## Homo sapiens Ubiquinone biosynthesis protein (hCG_2025883)

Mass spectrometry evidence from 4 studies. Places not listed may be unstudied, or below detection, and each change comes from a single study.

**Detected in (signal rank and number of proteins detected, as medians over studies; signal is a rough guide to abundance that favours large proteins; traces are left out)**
craniopharyngioma — rank 2400 of 5300 (1 study)
AML cells — rank 3100 of 5700 (1 study)
T24 cells — rank 3500 of 5700 (1 study)
THP-1 cells — rank 3400 of 4800 (1 study)